SEH soluble epoxide hydrolase in Arabidopsis thaliana

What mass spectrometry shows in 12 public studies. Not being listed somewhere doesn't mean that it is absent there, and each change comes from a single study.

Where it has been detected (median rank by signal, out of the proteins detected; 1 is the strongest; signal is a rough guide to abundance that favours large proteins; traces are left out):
seed  #520 of 4600 (2 studies, 420 to 620)
leaf  #1000 of 1700 (3 studies, 800 to 1300)
seedling  #1600 of 3400 (4 studies, 870 to 3100)
rosette  #1100 of 1600 (1 study)

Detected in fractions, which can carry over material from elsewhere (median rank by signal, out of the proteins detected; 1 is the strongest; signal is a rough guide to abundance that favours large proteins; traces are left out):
seed, polysomes  #1100 of 5300 (1 study)
seed, monosomes  #1300 of 6300 (1 study)

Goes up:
rosette leaves of hydroponically grown Arabidopsis thaliana Col-0 plants | iron deficiency vs control | 1.5-fold (n=4)
rosette leaves of hydroponically grown Arabidopsis thaliana Col-0 plants | simultaneous copper and iron deficiency vs control | 1.5-fold (n=4)
leaves of Arabidopsis thaliana | amiNAA15 knockdown vs wild type | 1.6-fold (n=3)
seeds of Arabidopsis thaliana accession Cvi-0 vs seeds of Arabidopsis thaliana accession Col-0 | Cvi-0 vs Col-0, imbibed seeds, monosomal fraction | 3.4-fold (n=3)
seeds of Arabidopsis thaliana accession Cvi-0 vs seeds of Arabidopsis thaliana accession Col-0 | Cvi-0 vs Col-0, imbibed seeds, polysomal fraction | 2.8-fold (n=3)
whole Arabidopsis thaliana plants | var1-1 mutant vs wild type, under cold stress at 12 °C | 1.8-fold (n=3)

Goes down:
seeds of Arabidopsis thaliana Col-0 | 48 h vs 26 h after imbibition | 2.1-fold (n=3)
seeds of Arabidopsis thaliana Col-0 | 72 h vs 48 h after imbibition | 3-fold (n=3)
seeds of Arabidopsis thaliana accession Col-0 | imbibed (48 h) vs after-ripened seeds, monosomal fraction | 3-fold (n=3)
seeds of Arabidopsis thaliana accession Col-0 | imbibed (48 h) vs freshly harvested seeds, polysomal fraction | 5.7-fold (n=3)
6-day-old Arabidopsis thaliana Col-0 seedlings | lincomycin vs untreated, in Col-0 | 1.8-fold (n=3)
6-day-old Arabidopsis thaliana gun1-102 mutant seedlings | lincomycin vs untreated, in gun1-102 mutant | 2.3-fold (n=3)